## Flavohemoprotein (YHB1), Candida albicans

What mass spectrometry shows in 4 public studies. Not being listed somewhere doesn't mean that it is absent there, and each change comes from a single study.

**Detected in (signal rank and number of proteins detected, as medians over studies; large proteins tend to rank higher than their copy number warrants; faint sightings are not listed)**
  bone marrow-derived macrophages (Mus musculus with Candida albicans) — no. 610 of 9300 (1 study)
  cultured cells — no. 540 of 3600 (3 studies, 200 to 700)

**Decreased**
  Lee medium vs YNB minimal medium, in Candida albicans SC5314 cells: 3.8× (n=4)
  gid5 deletion vs wild type, in Candida albicans cells: 3.5× (n=3)
  gid4 deletion vs wild type, before copper stress, in Candida albicans cells: 2.1× (n=3)